**TUBGCP6 – Gamma-tubulin complex component 6 in Homo sapiens**

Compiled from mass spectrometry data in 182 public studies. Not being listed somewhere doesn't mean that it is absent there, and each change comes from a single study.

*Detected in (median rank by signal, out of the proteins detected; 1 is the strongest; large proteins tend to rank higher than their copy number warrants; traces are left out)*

- D283 Med cells: rank 1100 of 9600 (1 study)
- blastocyst: rank 880 of 5800 (1 study)
- OECM-1 cells: rank 1000 of 6700 (1 study)
- colon organoids: rank 2100 of 7500 (1 study)
- colorectal tumor: rank 2600 of 10000 (1 study)
- nasal epithelium ALI culture: rank 1800 of 4300 (1 study)
- nasal epithelium ALI culture (Homo sapiens with Severe acute respiratory syndrome coronavirus 2): rank 1900 of 4300 (1 study)
- germinal vesicle oocytes: rank 2400 of 6000 (1 study)
- 2-cell embryo: rank 2400 of 6100 (1 study)
- brain: rank 2500 of 6300 (1 study)
- transplanted colon organoids: rank 2600 of 6700 (1 study)
- AsPC-1 cells: rank 2600 of 6700 (1 study)
- liver sinusoidal endothelial cells: rank 2700 of 6800 (1 study)
- Flp-In T-REx 293 cells: rank 3300 of 8300 (1 study)
- KBM-7 cells: rank 3300 of 7500 (1 study)
- colon goblet cells: rank 3100 of 6800 (1 study)
- JJN-3 cells: rank 3500 of 8400 (1 study)
- NCI-H929 cells: rank 3500 of 8500 (1 study)
- iPSC-derived neuronal cells: rank 3300 of 7600 (1 study)
- kidney endothelial cells: rank 3600 of 8500 (1 study)
- TEX cells: rank 3300 of 6800 (1 study)
- aortic endothelial cells: rank 3700 of 8600 (1 study)
- liver endothelial cells: rank 3700 of 8400 (1 study)
- iPSC-derived midbrain progenitor cells: rank 3300 of 6700 (1 study)
- testis: rank 3000 of 5700 (1 study)
- A549 cells (Homo sapiens with Simian adenovirus Y25 with Severe acute respiratory syndrome coronavirus 2): rank 3200 of 6400 (1 study)
- MDA-MB-231 cells: rank 3900 of 9300 (4 studies, 2400 to 5100)
- cardiac endothelial cells: rank 3700 of 8400 (1 study)
- SEM cells: rank 3600 of 8100 (1 study)
- THP-1 macrophages: rank 3200 of 6300 (2 studies, 3100 to 3400)
- blood outgrowth endothelial cells: rank 3700 of 8300 (1 study)
- lung endothelial cells: rank 3800 of 8500 (1 study)
- soleus muscle: rank 3200 of 5800 (1 study)
- OCI-Ly1 cells: rank 3800 of 7900 (1 study)
- brain endothelial cells: rank 3900 of 8500 (1 study)
- THP-1 macrophages (Homo sapiens with Vaccinia virus): rank 3600 of 7200 (1 study)
- HT-29 cells: rank 3700 of 7500 (1 study)
- lung tumor: rank 3500 of 6800 (2 studies, 2700 to 4400)
- 22Rv1 cells: rank 3700 of 7300 (1 study)
- MD55A3 cells: rank 3800 of 7700 (1 study)
- 1321N1 cells: rank 4500 of 11000 (1 study)
- Panc 10.05 cells: rank 3300 of 5500 (1 study)
- GSC456 glioblastoma stem cells: rank 3800 of 7000 (1 study)
- LS180 cells: rank 4800 of 11000 (1 study)
- metastatic pancreatic ductal adenocarcinoma tumor: rank 3800 of 7000 (1 study)
- kidney tubular epithelial cells: rank 4500 of 9200 (1 study)
- KM12 cells: rank 3800 of 6700 (1 study)
- ovarian clear cell carcinoma cells: rank 3600 of 6100 (1 study)
- NALM-6 cells: rank 4300 of 8100 (1 study)
- RC-K8 cells: rank 4200 of 7800 (1 study)
- mesenchymal stem cells: rank 4000 of 6900 (2 studies, 2700 to 5200)
- HT-1080 cells: rank 4400 of 8500 (2 studies, 4100 to 4700)
- MM.1S cells: rank 4000 of 7000 (3 studies, 1700 to 5200)
- A549 cells: rank 3800 of 6400 (3 studies, 3300 to 4800)
- A431 cells: rank 4300 of 7900 (1 study)
- U2OS cells: rank 4000 of 6700 (5 studies, 1600 to 6600)
- hepatic stellate cells: rank 3900 of 6400 (1 study)
- colorectal cancer organoids: rank 3900 of 6300 (2 studies, 3700 to 4000)
- pancreatic islets: rank 4000 of 6900 (1 study)
- SK-MEL-147 cells: rank 4300 of 8000 (1 study)
- HFFF-TERT fibroblasts (Homo sapiens with Human betaherpesvirus 5): rank 4300 of 7800 (1 study)
- HepG2 cells: rank 3800 of 6200 (3 studies, 2400 to 5400)
- HEK293 cells: rank 4100 of 7100 (16 studies, middle half 3700 to 4500)
- SW620 cells: rank 4400 of 7900 (1 study)
- LPS141 cells: rank 4000 of 6600 (1 study)
- CD34+ hematopoietic stem/progenitor cells: rank 4100 of 7000 (1 study)
- prostate cancer cells: rank 4900 of 9600 (1 study)
- HaCaT cells: rank 3900 of 6200 (2 studies, 2700 to 5100)
- SW480 cells: rank 4400 of 7900 (1 study)
- cancer cell lines: rank 4300 of 7300 (1 study)
- SH-SY5Y cells: rank 4700 of 9000 (6 studies, 3900 to 6000)
- LM2 cells: rank 4300 of 7400 (1 study)
- NCI-H2030 cells: rank 4500 of 7900 (1 study)
- cultured adipocytes: rank 3900 of 6000 (1 study)
- Jurkat cells: rank 4400 of 7500 (7 studies, 2800 to 6000)
- exocrine pancreas: rank 4200 of 6700 (1 study)
- urothelial cells: rank 4400 of 7500 (1 study)
- melanoma cells: rank 4400 of 7400 (1 study)
- urothelial cells (Homo sapiens with BK polyomavirus): rank 4400 of 7500 (1 study)
- DLD-1 cells: rank 4900 of 9300 (2 studies, 4000 to 5900)
- LS174T cells: rank 4000 of 6000 (1 study)
- embryonic stem cells: rank 4900 of 9000 (3 studies, 4200 to 5700)
- renal proximal tubular epithelial cells (Homo sapiens with BK polyomavirus): rank 4500 of 7500 (1 study)
- HCT116 cells: rank 4400 of 7200 (6 studies, 1400 to 4900)
- HEK293T cells: rank 4300 of 6800 (10 studies, middle half 3800 to 4900)
- Huh7 cells: rank 4900 of 8600 (4 studies, 3100 to 5800)
- HUVEC: rank 4900 of 8900 (2 studies, 3800 to 6100)
- renal proximal tubular epithelial cells: rank 4600 of 7500 (1 study)
- hTERT RPE-1 cells: rank 4600 of 7800 (2 studies, 3900 to 5400)
- Merkel cell carcinoma xenograft tumor (Homo sapiens with Mus musculus): rank 5500 of 11000 (1 study)
- SK-MEL-28 cells: rank 5500 of 11000 (1 study)
- enteroids: rank 4200 of 6300 (1 study)
- induced pluripotent stem cells: rank 4800 of 8000 (5 studies, 3800 to 5100)
- cultured cancer cells: rank 4900 of 8300 (1 study)
- embryoid bodies: rank 5300 of 9500 (1 study)
- MEL202 R625G-DEG cells: rank 4800 of 7900 (1 study)
- medulloblastoma: rank 4800 of 7700 (2 studies, 4600 to 4900)
- THP-1 cells: rank 4300 of 6200 (1 study)
- iPSC-derived cardiomyocytes: rank 5700 of 11000 (1 study)
- medulloblastoma tumor: rank 5000 of 8300 (1 study)
- dermal fibroblasts: rank 4600 of 7100 (2 studies, 3600 to 5700)
- QBI-293 cells: rank 4600 of 7000 (1 study)
- prostate cancer organoids: rank 4700 of 7100 (1 study)
- RKO cells: rank 4800 of 7300 (1 study)
- MDA-MB-468 cells: rank 5800 of 11000 (1 study)
- PANC-1 cells: rank 5200 of 8500 (2 studies, 4800 to 5600)
- trophectoderm-like cells: rank 5200 of 8600 (1 study)
- LNCaP cells: rank 5000 of 7800 (2 studies, 4500 to 5500)
- A375 cells: rank 4700 of 6800 (2 studies, 3700 to 5700)
- AML cells: rank 4600 of 6600 (1 study)
- cultured breast cell line: rank 4700 of 6900 (1 study)
- HFFF-TERT fibroblasts (Homo sapiens with Vaccinia virus): rank 4800 of 7200 (1 study)
- T-REx-293 cells: rank 5400 of 8900 (1 study)
- HFFF-TERT fibroblasts: rank 4800 of 7000 (1 study)
- foreskin fibroblasts: rank 5400 of 9000 (1 study)
- prefrontal cortex: rank 5300 of 8500 (1 study)
- HEK293 Flp-In cells: rank 5300 of 8400 (1 study)
- Ramos cells: rank 4800 of 6800 (1 study)
- NCI-H1975 cells: rank 5100 of 7900 (1 study)
- SK-N-BE(2) cells: rank 5100 of 7600 (1 study)
- lentoid bodies: rank 5400 of 8700 (1 study)
- lymphoma cell lines: rank 5600 of 9100 (1 study)
- K562 cells: rank 5200 of 7900 (4 studies, 4600 to 5400)
- MCF7 cells: rank 5200 of 7800 (1 study)
- ARPE-19 cells: rank 5400 of 8300 (1 study)
- BLM cells: rank 5300 of 7700 (1 study)
- SK-MEL-2 cells: rank 5400 of 8000 (1 study)
- PC-3 cells: rank 5800 of 9000 (1 study)
- SNU-C5 cells (Homo sapiens with Escherichia coli): rank 5900 of 9100 (1 study)
- OPM-2 cells: rank 5600 of 8100 (1 study)
- LP-1 cells: rank 5700 of 8100 (1 study)
- Mast97 cells: rank 6000 of 8700 (1 study)
- SW1463 cells: rank 6000 of 8600 (1 study)
- NCI-H660 cells: rank 6400 of 9500 (1 study)

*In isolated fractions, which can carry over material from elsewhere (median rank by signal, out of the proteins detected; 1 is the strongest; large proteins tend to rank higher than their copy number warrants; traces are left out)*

- KE-37 cells, centrosomes: rank 460 of 3000 (1 study)
- HEK293T cells, microsomes: rank 1600 of 5600 (1 study)

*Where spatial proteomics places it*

- cytosol, including cytoskeleton: HCC827 cells, MCF7 cells, NCI-H322 cells
- nucleus (UniProt gives cytoplasm and cytoskeleton): U2OS cells, THP-1 cells
- cytosol: NCI-H2009 cells, NCI-H727 cells

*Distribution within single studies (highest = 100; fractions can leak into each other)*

- liver sinusoidal endothelial cells 100, hepatic stellate cells 43, hepatocytes 27, Kupffer cells 16
- AsPC-1 cells 100, Panc 10.05 cells 53, PANC-1 cells 28, SW1990 cells 11, down to MIA PaCa-2 cells 3
- fractions of neural stem cells: cytosol 100, whole 65, nucleus 39
- fractions of HEK293T cells: microsomes 100, REEP5-positive ER membrane vesicles 58, whole 47

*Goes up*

- human 22Rv1 prostate cancer cells vs human RWPE-1 benign prostate epithelial cells | 22Rv1 prostate cancer cells vs benign RWPE-1 cells, both in MEM | 2.1x (n=3)
- human Calu-3 cells | SARS-CoV-2 infection (24 h) vs mock | 1.5x (n=3)
- human gingival fibroblasts cultured in vitro | HSV-1 infection 48 h vs 0 h | 1.5x (n=3)
- human gingival fibroblasts cultured in vitro | HSV-1 infection 72 h vs 0 h | 1.5x (n=3)
- patient-derived GNS166 glioma stem cells cultured as adherent neural stem cell cultures | 5 µM FRB56 vs untreated | 1.7x (n=4)
- day-12 induced neurons derived from human H9 embryonic stem cells | ATG12 knockout vs wild type | 1.3x (n=4)
- human KOLF2.1J iPSCs differentiated into neurons in culture | day 10 of neuronal differentiation vs undifferentiated iPSCs | 1.7x (n=5)
- human KOLF2.1J iPSCs differentiated into neurons in culture | day 14 of neuronal differentiation vs undifferentiated iPSCs | 1.9x (n=5)
- human KOLF2.1J iPSCs differentiated into neurons in culture | day 21 of neuronal differentiation vs undifferentiated iPSCs | 1.7x (n=5)
- human KOLF2.1J iPSCs differentiated into neurons in culture | day 28 of neuronal differentiation vs undifferentiated iPSCs | 1.9x (n=5)
- human OE33 oesophageal adenocarcinoma cells | radioresistant OE33R vs parental radiosensitive OE33P | 1.6x (n=4)
- formalin-fixed paraffin-embedded pancreas tissue from people | acinar cell carcinoma vs normal | 2.2x (n=9)
- human PC3 prostate cancer cells vs human RWPE-1 benign prostate epithelial cells | PC3 prostate cancer cells vs benign RWPE-1 cells, both in MEM | 1.5x (n=3)
- human RWPE-1 benign prostate epithelial cells | KSFM vs MEM culture medium in RWPE-1 cells | 1.8x (n=3)
- culture supernatant of human THP-1 cells | TNF plus cycloheximide (24 h) vs before treatment | quantified only in 24 h (n=4)

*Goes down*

- human A375 melanoma cells | gemcitabine (20 nM, 24 h) vs untreated | 1.9x (n=3)
- human A375 melanoma cells | CR-1-31-B (10 nM, 36 h) vs DMSO | 1.5x (n=4)
- surgically resected breast tissue from patients with triple-negative breast cancer | triple-negative breast tumor vs matched adjacent non-tumor tissue | 5.1x (n=9)
- 10-week cortical organoids differentiated from human induced pluripotent stem cells vs human induced pluripotent stem cells (UCLiOO017-A-1 line) | cortical organoids (IDMA medium) vs undifferentiated iPSCs | quantified only in iPSC (n=3)
- laser-microdissected epithelial cells from human fallopian tube lesions and high-grade serous carcinoma | invasive carcinoma vs FOXJ1-negative epithelium | 2.1x (n=6)
- proliferative early-passage human IMR90 lung fibroblasts | DMAG-17 (3 days) vs untreated | 1.8x (n=3)
- human induced pluripotent stem cells 201B7 vs human dermal fibroblasts HDF1388 in culture | iPSC 201B7 vs parental dermal fibroblasts | 2x (n=3)
- human Ff-I01 iPSCs differentiated into hepatocyte-like cells in 2D culture | day 7 of differentiation vs day 0 iPSCs | 1.9x (n=3)
- human Ff-I01 iPSCs differentiated into hepatocyte-like cells in 2D culture | day 9 of differentiation vs day 0 iPSCs | 1.6x (n=3)
- human Ff-I01 iPSCs differentiated into hepatocyte-like cells in 2D culture | day 13 of differentiation vs day 0 iPSCs | 1.6x (n=3)
- formalin-fixed paraffin-embedded pancreas tissue from people | pancreatoblastoma vs acinar cell carcinoma | 2.2x (n=10)
- human PaTu-8902 pancreatic cancer cells | 500 nM brequinar (7 days) vs DMSO | 1.7x (n=3)
- human PaTu-8902 pancreatic cancer cells | 5 uM brequinar (7 days) vs DMSO | 1.9x (n=3)
- human SKOV3-IP1 ovarian cancer cells | 500 nM decitabine vs untreated | 2x (n=3)
- in vitro stimulated primary human T cells | chronic vs acute stimulation at day 6 | 2.7x (n=3)
- human U251 glioblastoma cells under continuous temozolomide treatment | temozolomide for 21 days vs untreated | 1.6x (n=5)
- human UM-Chor1 chordoma cells expressing Cas9 | TBXT-inhibiting DARPin D4 vs control DARPin E3_5, both with non-targeting sgRNA | 2.2x (n=3)

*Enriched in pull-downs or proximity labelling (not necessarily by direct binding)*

- anti-FLAG pull-downs from human BT-12 atypical teratoid rhabdoid tumor cells | 3xFLAG-AMBRA1 pull-down vs 3xFLAG alone | 3.5x (n=5)
- anti-FLAG pull-downs from human BT-16 atypical teratoid rhabdoid tumor cells | 3xFLAG-AMBRA1 pull-down vs 3xFLAG alone | 2.7x (n=5)
- immunoprecipitates from human HCT116 cells | anti-HUWE1 pull-down vs IgG control, in parental cells | 2.3x (n=3)
- immunoprecipitates from human HCT116 cells | anti-HUWE1 pull-down vs IgG control, in HUWE1-WT cells | 2.6x (n=3)
- immunoprecipitates from parental human HCT116 cells | HUWE1 pull-down vs IgG control, parental cells | quantified only in Parental HUWE1 IP (n=3)
- immunoprecipitates from human HCT116 cells with the wild-type HUWE1 cysteine re-introduced at the endogenous locus | HUWE1 pull-down vs IgG control, HUWE1-WT cells | quantified only in WT HUWE1 IP (n=3)
- streptavidin bead pull-downs from human HEK293 cell lysate | biotinylated papaverine pull-down vs biotinylated linker control pull-down | 3.7x (n=3, technical repeats)
- anti-GFP pull-downs from human HEK293T cells transiently expressing GFP-fusion proteins | GFP-TRIB3 pull-down vs GFP alone | 25x (n=3)
- anti-GFP pull-downs from human HEK293T cells transiently expressing GFP-fusion proteins | GFP-TRIB3 N-terminal deletion pull-down vs GFP alone | 30x (n=3)
- anti-GFP pull-downs from human HEK293T cells transiently expressing GFP-fusion proteins | GFP-TRIB3 C-terminal deletion pull-down vs GFP alone | 38x (n=3)
- anti-GFP pull-downs from human HEK293T cells transfected with GFP constructs | BBS4-GFP pull-down vs GFP alone | quantified only in BBS4 bait (n=4)
- streptavidin pull-downs of biotinylated proteins from human HEK293 T-REx cells expressing miniTurboID-V5 | PRICKLE3 miniTurboID vs miniTurboID alone | 13x (n=5)
- centrosome-bait immunoprecipitates from iPSC-derived human neurons (day 40) | CP110 pull-down vs no-antibody control | quantified only in CP110 (n=4)
- APEX2 proximity-labelling streptavidin pull-downs from human U2OS Flp-In T-REx cells expressing mitochondria-anchored FRB-FIS1 | APEX2-ULK1 wild type vs APEX2 alone, both tethered to mitochondria | 3.7x (n=3)

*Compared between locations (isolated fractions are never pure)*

- human HEK293T cells expressing cleavable epitope-tagged REEP5 | microsomes vs cell lysate | 2x higher (n=3)
- Homo sapiens | liver sinusoidal endothelial cells vs hepatocytes | 3.7x higher (n=3)
- human neural stem cells | nucleus vs cytosol | 2.6x lower (n=4)

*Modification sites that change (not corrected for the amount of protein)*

- S1165 phosphorylation (Q96RT7): human cardiac myocytes (HCM) in culture | 10% serum (10 min) vs untreated | 29x higher (n=4)